Eicosanedioic acid

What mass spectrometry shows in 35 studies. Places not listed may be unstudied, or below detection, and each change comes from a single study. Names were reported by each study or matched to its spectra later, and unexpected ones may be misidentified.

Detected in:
  blood plasma (Homo sapiens)  12 studies
  blood serum (Mus musculus)  5 studies
  blood serum (Homo sapiens)  4 studies
  blood plasma (Mus musculus)  4 studies
  cecal contents (Mus musculus)  3 studies
  feces (Homo sapiens)  2 studies
  colon contents (Mus musculus)  2 studies
  feces (microbial community with Homo sapiens)  2 studies
  head (Drosophila melanogaster)  1 study
  cultured cells (Eggerthella lenta)  1 study
  cultured cells (Fusobacterium nucleatum)  1 study
  blood serum (Homo sapiens with Plasmodium falciparum)  1 study
  thyroid (Homo sapiens)  1 study
  blood plasma (Mus musculus with Plasmodium chabaudi)  1 study
  stomach contents (Mus musculus)  1 study
  proximal small intestine contents (Mus musculus)  1 study
  mid small intestine contents (Mus musculus)  1 study
  distal small intestine contents (Mus musculus)  1 study
  feces (Mus musculus)  1 study
  rumen fluid (Ovis aries)  1 study
  blood plasma (Rattus norvegicus)  1 study
  stool culture (microbial community)  1 study

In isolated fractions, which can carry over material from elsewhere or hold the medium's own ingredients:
  egg, lipid extract (Apis mellifera)  1 study

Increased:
  blood plasma of healthy adult volunteers | vegan diet vs omnivore diet, day 5 | 2.3× (n=9)
  plasma of patients with COVID-19 | after COVID-19 vs before COVID-19 diagnosis | 1.6× (n=82)
  serum of male C57BL/6 STAM-model mice at 4 weeks of age | STZ plus high-fat diet (STAM) vs control at 4 weeks of age | 1.6× (n=5)
  cecal contents of male 129S6 mice fed a high-fat diet vs cecal contents of male C57BL/6J mice fed a high-fat diet | 129S6 vs C57BL/6J | 1.6× (n=6)

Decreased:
  blood plasma of obese adults vs blood plasma of lean adults without neuropathy | obesity without neuropathy vs lean controls | 1.8× (n=43)
  blood plasma of obese adults vs blood plasma of lean adults without neuropathy | obese with neuropathy vs lean controls | 1.6× (n=43)
  blood plasma of healthy adult volunteers | day 9 (after antibiotics and bowel purge) vs baseline, on omnivore diet | 2.3× (n=10)
  blood plasma of healthy adult volunteers | day 9 (after antibiotics and bowel purge) vs baseline, on enteral nutrition diet | 2.3× (n=10)
  blood plasma of healthy adult volunteers | day 15 (recovery after antibiotics and bowel purge) vs baseline, on omnivore diet | 2.1× (n=10)
  blood plasma of healthy adult volunteers | day 15 (recovery after antibiotics and bowel purge) vs baseline, on enteral nutrition diet | 2.1× (n=10)
  serum of male C57BL/6 STAM-model mice at 10 weeks of age | STZ plus high-fat diet (STAM) vs control at 10 weeks of age | 1.5× (n=5)
  luminal contents of the cecum of C57BL/6 mice | amoxicillin vs vehicle | 3.5× (n=6)
  eggs laid by honey bee queens in field colonies of apiary 2 | mid-June vs mid-May collection | 7.8× (n=9)